**Escherichia coli sodC – Superoxide dismutase [Cu-Zn]**

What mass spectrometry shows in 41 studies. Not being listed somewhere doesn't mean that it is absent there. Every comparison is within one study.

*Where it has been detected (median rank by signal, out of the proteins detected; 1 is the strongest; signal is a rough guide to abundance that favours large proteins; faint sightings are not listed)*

  cultured cells (Escherichia coli with Escherichia phage hildybeyeler) | #230 of 2400 (1 study)
  biofilm | #460 of 2100 (2 studies, 440 to 480)
  cultured cells | #740 of 1900 (34 studies, middle half 480 to 950)
  cultured cells (Escherichia coli with Escherichia virus T7) | #1700 of 2700 (1 study)

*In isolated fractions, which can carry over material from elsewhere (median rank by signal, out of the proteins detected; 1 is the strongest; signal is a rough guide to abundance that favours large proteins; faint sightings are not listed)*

  cultured cells, soluble fraction | #490 of 2100 (1 study)

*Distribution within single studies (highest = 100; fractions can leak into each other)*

  fractions of cultured cells: Tris-soluble fraction 100

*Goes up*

  Escherichia coli BW25113 cultures carrying the pMW118 vector; ssrA deletion vs wild type, both with pMW118 vector: quantified only in ΔssrA (n=3)
  Escherichia coli K-12 cells; editing-deficient IleRS vs wild-type IleRS, both with clpB deletion and valine added: 1.7-fold (n=4)
  Escherichia coli K-12 cells; editing-deficient IleRS vs wild-type IleRS, both with clpB deletion and norvaline added: 3.4-fold (n=4)
  Escherichia coli K-12 cells; valine added vs no addition, editing-deficient IleRS with clpB deletion: 2.4-fold (n=4)
  Escherichia coli K-12 cells; norvaline added vs no addition, editing-deficient IleRS with clpB deletion: 2.9-fold (n=4); this study has 2 more such comparisons
  uropathogenic Escherichia coli CFT073 cells grown in MOPS glucose minimal medium; fur deletion vs wild type, anaerobic growth: 1.7-fold (n=3)
  Escherichia coli K-12 DH5α cells grown in M9LB medium; early stationary phase vs exponential phase: 1.7-fold (n=3)
  Escherichia coli BW25113 cells grown in M9 minimal medium; argR deletion vs wild type, both in glucose: 1.6-fold (n=3)
  soluble fraction of E. coli delta metC cells grown in minimal medium to stationary phase; Resc4 expression vs natural metC expression: 1.7-fold (n=3)

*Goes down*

  Escherichia coli K-12 MG1655 cells grown in MOPS glucose minimal medium; aerobic vs anaerobic growth, wild type: 1.8-fold (n=3)
  Escherichia coli K-12 cells growing in LB; 90 min outgrowth vs stationary phase (0 min): 2.6-fold (n=2)
  Escherichia coli MG1655 cultures grown to mid-log phase; relA spoT double mutant vs wild type: 22-fold (n=3)
  Escherichia coli K-12 MG1655 cells grown in Gutnick minimal medium and nitrogen-starved for 24 h; hfq deletion vs wild type: 4.1-fold (n=3)
  Escherichia coli K-12 MG1655 cultures; 5x rnpA49 amplification vs rnpA49 parent, both at 30 C: 1.6-fold (n=2)
  Escherichia coli K-12 MG1655 cultures; 5x rnpA49 amplification vs rnpA49 parent, both at 40 C: 2-fold (n=2)
  Escherichia coli BW25113 cells grown anaerobically in LB with nitrate; tusA deletion vs wild type: 2.7-fold (n=3)
  engineered formatotrophic Escherichia coli K4 strains carrying the mevalonate pathway plasmid; evolved K4Me1 vs K4e parental strain, during mevalonate production: 1.5-fold (n=4)
  engineered formatotrophic Escherichia coli K4 strains carrying the mevalonate pathway plasmid; evolved K4Me2 vs K4e parental strain, during mevalonate production: 7.6-fold (n=4)
  engineered formatotrophic Escherichia coli K4 strains; evolved K4Me2 vs K4e parental strain: 1.8-fold (n=3)
  Escherichia coli BW25113 cells grown in M9 minimal medium; glucose plus casamino acids vs glucose only, wild type: 2.8-fold (n=3)
  Escherichia coli BW25113 cells grown in M9 minimal medium; glucose plus casamino acids vs glucose only, argR deletion: 2.6-fold (n=3)
  Escherichia coli cells grown in M9 minimal medium; glucose plus casamino acids vs glucose only, strain LY177: 8.1-fold (n=3)
  Escherichia coli BLR(DE3) cells grown in Luria Bertani broth; stationary phase (22 h) vs exponential phase (3 h): 4.9-fold (n=5)

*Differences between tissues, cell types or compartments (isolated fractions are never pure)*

  Escherichia coli K-12 MG1655 cells grown in LB to early stationary phase; Tris/Triton X-100-soluble fraction vs Tris-soluble fraction: quantified only in Tris-soluble (n=3)
  Escherichia coli cultured cells; outer membrane vesicles vs parent whole bacteria: 5.9-fold higher (n=3)